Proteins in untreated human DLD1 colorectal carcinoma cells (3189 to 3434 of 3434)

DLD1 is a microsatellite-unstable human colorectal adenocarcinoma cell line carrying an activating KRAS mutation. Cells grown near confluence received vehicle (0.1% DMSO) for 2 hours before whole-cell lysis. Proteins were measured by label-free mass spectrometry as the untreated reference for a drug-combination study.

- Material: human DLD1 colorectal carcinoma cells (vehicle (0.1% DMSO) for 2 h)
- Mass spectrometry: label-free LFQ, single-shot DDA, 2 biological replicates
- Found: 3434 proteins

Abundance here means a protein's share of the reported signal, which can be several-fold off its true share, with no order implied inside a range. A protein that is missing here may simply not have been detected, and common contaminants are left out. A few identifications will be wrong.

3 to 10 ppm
Gene	Description
ACTR8	Actin-related protein 8
AKAP17A	A-kinase anchor protein 17A
APTX	Aprataxin
ARMCX3	Armadillo repeat-containing X-linked protein 3
ASL	Argininosuccinate lyase
ATP5MF	ATP synthase F(0) complex subunit f, mitochondrial
C17orf75	Protein Njmu-R1
CAMSAP3	Calmodulin-regulated spectrin-associated protein 3
CBR4	3-oxoacyl-[acyl-carrier-protein] reductase
CDC42BPA	Serine/threonine-protein kinase MRCK alpha
CHID1	Chitinase domain-containing protein 1
CHUK	Inhibitor of nuclear factor kappa-B kinase subunit alpha
CLCC1	Chloride channel CLIC-like protein 1
CNOT10	CCR4-NOT transcription complex subunit 10
CPD	Carboxypeptidase D
CTDSPL2	CTD small phosphatase-like protein 2
CWC22	Pre-mRNA-splicing factor CWC22 homolog
CXorf38	Uncharacterized protein CXorf38
DAXX	Death domain-associated protein 6
DCAF8	DDB1- and CUL4-associated factor 8
DDX3Y	ATP-dependent RNA helicase DDX3Y
DDX51	ATP-dependent RNA helicase DDX51
DENND10/DENND10P1	DENN domain-containing protein 10
DHX33	ATP-dependent RNA helicase DHX33
DHX8	ATP-dependent RNA helicase DHX8
DMD	Dystrophin
EFL1	Elongation factor-like GTPase 1
ELL	RNA polymerase II elongation factor ELL
EPB41L5	Band 4.1-like protein 5
ERCC3	General transcription and DNA repair factor IIH helicase/translocase subunit XPB
FERMT1	Fermitin family homolog 1
FLAD1	FAD synthase
FYCO1	FYVE and coiled-coil domain-containing protein 1
GDAP1	Ganglioside-induced differentiation-associated protein 1
GGPS1	Geranylgeranyl pyrophosphate synthase
GLMN	Glomulin
GOLGA1	Golgin subfamily A member 1
GTPBP6	Putative GTP-binding protein 6
HAUS7	HAUS augmin-like complex subunit 7
HIKESHI	Protein Hikeshi
HIP1	Huntingtin-interacting protein 1
HMOX1	Heme oxygenase 1
IFIT5	Interferon-induced protein with tetratricopeptide repeats 5
INTS5	Integrator complex subunit 5
KIAA1671	Uncharacterized protein KIAA1671
KIAA2013	Uncharacterized protein KIAA2013
KIF1B	Kinesin-like protein KIF1B
LCLAT1	Lysocardiolipin acyltransferase 1
MBD3	Methyl-CpG-binding domain protein 3
MED1	Mediator of RNA polymerase II transcription subunit 1
MED20	Mediator of RNA polymerase II transcription subunit 20
MED25	Mediator of RNA polymerase II transcription subunit 25
MKLN1	Muskelin
MLLT1	Protein ENL
MMTAG2	Multiple myeloma tumor-associated protein 2
MSTO1	Protein misato homolog 1
MTERF3	Transcription termination factor 3, mitochondrial
MTG2	Mitochondrial ribosome-associated GTPase 2
MYO19	Unconventional myosin-XIX
NBN	Nibrin
NDUFB7	NADH dehydrogenase [ubiquinone] 1 beta subcomplex subunit 7
NEPRO	Nucleolus and neural progenitor protein
NF1	Neurofibromin
NIT1	Deaminated glutathione amidase
NSL1	Kinetochore-associated protein NSL1 homolog
OSBPL8	Oxysterol-binding protein-related protein 8
OTULIN	Ubiquitin thioesterase otulin
PARD6B	Partitioning defective 6 homolog beta
PCCB	Propionyl-CoA carboxylase beta chain, mitochondrial
PEX1	Peroxisomal ATPase PEX1
PHACTR4	Phosphatase and actin regulator 4
PHF3	PHD finger protein 3
PHIP	PH-interacting protein
PIP4K2B	Phosphatidylinositol 5-phosphate 4-kinase type-2 beta
PLSCR1	Phospholipid scramblase 1
POLR1H	DNA-directed RNA polymerase I subunit RPA12
PREB	Guanine nucleotide-exchange factor SEC12
PTDSS1	Phosphatidylserine synthase 1
PTPN2	Tyrosine-protein phosphatase non-receptor type 2
PTPN9	Tyrosine-protein phosphatase non-receptor type 9
PVR	Poliovirus receptor
RAB4A	Ras-related protein Rab-4A
RPP38	Ribonuclease P protein subunit p38
SAPCD2	Suppressor APC domain-containing protein 2
SGPP1	Sphingosine-1-phosphate phosphatase 1
SHOC2	Leucine-rich repeat protein SHOC-2
SLC25A15	Mitochondrial ornithine transporter 1
SLC30A7	Zinc transporter 7
SMYD3	Histone-lysine N-methyltransferase SMYD3
SNF8	Vacuolar-sorting protein SNF8
SRSF8	Serine/arginine-rich splicing factor 8
SSH3	Protein phosphatase Slingshot homolog 3
STAM2	Signal transducing adapter molecule 2
STAMBPL1	AMSH-like protease
STAT6	Signal transducer and activator of transcription 6
STBD1	Starch-binding domain-containing protein 1
SUGP1	SURP and G-patch domain-containing protein 1
TCF7L2	Transcription factor 7-like 2
TFDP1	Transcription factor Dp-1
THNSL1	Threonine synthase-like 1
TMEM222	Transmembrane protein 222
TOM1	Target of Myb1 membrane trafficking protein
TRIM56	E3 ubiquitin-protein ligase TRIM56
TRIP10	Cdc42-interacting protein 4
TTC17	Tetratricopeptide repeat protein 17
TTF2	Transcription termination factor 2
TXNL4A	Thioredoxin-like protein 4A
UAP1	UDP-N-acetylhexosamine pyrophosphorylase
VAC14	Protein VAC14 homolog
VPS36	Vacuolar protein-sorting-associated protein 36
VPS52	Vacuolar protein sorting-associated protein 52 homolog
VWA8	von Willebrand factor A domain-containing protein 8
WASH3P/WASH2P/WASHC1	Putative WAS protein family homolog 3
WDR11	WD repeat-containing protein 11
WDR45B	WD repeat domain phosphoinositide-interacting protein 3
XPNPEP3	Xaa-Pro aminopeptidase 3
ZFAND6	AN1-type zinc finger protein 6
ZMYM3	Zinc finger MYM-type protein 3
ZNF280C	Zinc finger protein 280C
ZNF346	Zinc finger protein 346
ZNF703	Zinc finger protein 703

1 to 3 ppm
Gene	Description
ABCC4	ATP-binding cassette sub-family C member 4
ACOT11	Acyl-coenzyme A thioesterase 11
ALKBH7	Alpha-ketoglutarate-dependent dioxygenase alkB homolog 7, mitochondrial
AREG	Amphiregulin
ARHGAP32	Rho GTPase-activating protein 32
ARHGAP8	Rho GTPase-activating protein 8
ASCC2	Activating signal cointegrator 1 complex subunit 2
ATP6AP2	Renin receptor
B4GALT5	Beta-1,4-galactosyltransferase 5
BABAM2	BRISC and BRCA1-A complex member 2
BMP4	Bone morphogenetic protein 4
BORCS6	BLOC-1-related complex subunit 6
CDC42SE1	CDC42 small effector protein 1
CDCA3	Cell division cycle-associated protein 3
CDH3	Cadherin-3
CDK13	Cyclin-dependent kinase 13
CDKN1B	Cyclin-dependent kinase inhibitor 1B
CEP43	Centrosomal protein 43
CHMP7	Charged multivesicular body protein 7
CNNM3	Metal transporter CNNM3
COX15	Heme A synthase COX15
CRYBG3	Very large A-kinase anchor protein
CTPS2	CTP synthase 2
DIAPH3	Protein diaphanous homolog 3
EHF	ETS homologous factor
EIF2AK4	eIF-2-alpha kinase GCN2
EIF4EBP2	Eukaryotic translation initiation factor 4E-binding protein 2
ELMOD2	ELMO domain-containing protein 2
ELP6	Elongator complex protein 6
EOGT	EGF domain-specific O-linked N-acetylglucosamine transferase
ERCC2	General transcription and DNA repair factor IIH helicase subunit XPD
ETFDH	Electron transfer flavoprotein-ubiquinone oxidoreductase, mitochondrial
EXOC8	Exocyst complex component 8
FAM111A	Serine protease FAM111A
FAM83D	Protein FAM83D
FBXO21	F-box only protein 21
FBXO3	F-box only protein 3
GPALPP1	GPALPP motifs-containing protein 1
GSTT1	Glutathione S-transferase theta-1
HAUS5	HAUS augmin-like complex subunit 5
HID1	Protein HID1
INPP5K	Inositol polyphosphate 5-phosphatase K
INPPL1	Phosphatidylinositol 3,4,5-trisphosphate 5-phosphatase 2
INTS9	Integrator complex subunit 9
KIF20A	Kinesin-like protein KIF20A
KLF16	Krueppel-like factor 16
KLF5	Krueppel-like factor 5
LLGL1	Lethal(2) giant larvae protein homolog 1
MADD	MAP kinase-activating death domain protein
MARK3	MAP/microtubule affinity-regulating kinase 3
MBD2	Methyl-CpG-binding domain protein 2
MIOS	GATOR2 complex protein MIOS
MORF4L1	Mortality factor 4-like protein 1
MORF4L2	Mortality factor 4-like protein 2
MRPL42	Large ribosomal subunit protein mL42
MTIF2	Translation initiation factor IF-2, mitochondrial
NAGLU	Alpha-N-acetylglucosaminidase
NCOA3	Nuclear receptor coactivator 3
NDUFAF5	Arginine-hydroxylase NDUFAF5, mitochondrial
NOL12	Nucleolar protein 12
NSMCE4A	Non-structural maintenance of chromosomes element 4 homolog A
NTHL1	Endonuclease III-like protein 1
OTUD4	OTU domain-containing protein 4
PANK2	Pantothenate kinase 2, mitochondrial
PARS2	Probable proline--tRNA ligase, mitochondrial
PDE4DIP	Myomegalin
PEX16	Peroxisomal membrane protein PEX16
PIK3CB	Phosphatidylinositol 4,5-bisphosphate 3-kinase catalytic subunit beta isoform
PIK3R4	Phosphoinositide 3-kinase regulatory subunit 4
PKIB	cAMP-dependent protein kinase inhibitor beta
PLEKHG3	Pleckstrin homology domain-containing family G member 3
PLOD1	Procollagen-lysine,2-oxoglutarate 5-dioxygenase 1
POGZ	Pogo transposable element with ZNF domain
POP5	Ribonuclease P/MRP protein subunit POP5
PPIL2	RING-type E3 ubiquitin-protein ligase PPIL2
PRAG1	Inactive tyrosine-protein kinase PRAG1
PTCD1	Pentatricopeptide repeat-containing protein 1, mitochondrial
PUS10	tRNA pseudouridine synthase Pus10
QSOX2	Sulfhydryl oxidase 2
RAB8B	Ras-related protein Rab-8B
RBM12B	RNA-binding protein 12B
REEP6	Receptor expression-enhancing protein 6
RIPK1	Receptor-interacting serine/threonine-protein kinase 1
SCAF1	Splicing factor, arginine/serine-rich 19
SDC4	Syndecan-4
SMG8	Nonsense-mediated mRNA decay factor SMG8
SMG9	Nonsense-mediated mRNA decay factor SMG9
SP3	Transcription factor Sp3
SPAG1	Sperm-associated antigen 1
SPATS2	Spermatogenesis-associated serine-rich protein 2
STK10	Serine/threonine-protein kinase 10
STX10	Syntaxin-10
SYNRG	Synergin gamma
TAF8	Transcription initiation factor TFIID subunit 8
TAF9	Transcription initiation factor TFIID subunit 9
TAOK3	Serine/threonine-protein kinase TAO3
TFB1M	Dimethyladenosine transferase 1, mitochondrial
THBS1	Thrombospondin-1
TLE5	TLE family member 5
TNS4	Tensin-4
TONSL	Tonsoku-like protein
TPRKB	EKC/KEOPS complex subunit TPRKB
TRAF4	TNF receptor-associated factor 4
TRMT10A	tRNA methyltransferase 10 homolog A
TRPC4AP	Short transient receptor potential channel 4-associated protein
TRRAP	Transformation/transcription domain-associated protein
UBL7	Ubiquitin-like protein 7
UNC93B1	Protein unc-93 homolog B1
URB2	Unhealthy ribosome biogenesis protein 2 homolog
URI1	Unconventional prefoldin RPB5 interactor 1
USP25	Ubiquitin carboxyl-terminal hydrolase 25
VPS50	Syndetin
ZFAND2B	AN1-type zinc finger protein 2B
ZMYM4	Zinc finger MYM-type protein 4
ZNF687	Zinc finger protein 687
ZNHIT6	Box C/D snoRNA protein 1

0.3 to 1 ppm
Gene	Name
ANKRD54	Ankyrin repeat domain-containing protein 54
DOCK8	Dedicator of cytokinesis protein 8
ENTR1	Endosome-associated-trafficking regulator 1
GSTCD	Glutathione S-transferase C-terminal domain-containing protein
MAB21L4	Protein mab-21-like 4
MTERF4	Transcription termination factor 4, mitochondrial
PPP1R9A	Neurabin-1
RNF31	E3 ubiquitin-protein ligase RNF31
SH3GL2	Endophilin-A1